Title: Gluconacetobacter diazotrophicus GDI0718 Fe-S protein, radical SAM family

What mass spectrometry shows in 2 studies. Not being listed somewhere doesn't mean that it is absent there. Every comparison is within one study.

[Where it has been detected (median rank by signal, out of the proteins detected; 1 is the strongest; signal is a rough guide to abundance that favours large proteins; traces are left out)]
  cultured cells	no. 230 of 690 (1 study)

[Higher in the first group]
  3.5 mM zinc chloride (12 h) vs untreated, in Gluconacetobacter diazotrophicus PAL5 cell cultures: 1.7× (n=3)

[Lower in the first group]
  2.5 mM CoCl2 vs untreated, in Gluconacetobacter diazotrophicus PAL5 cells grown to exponential phase: 1.6× (n=3)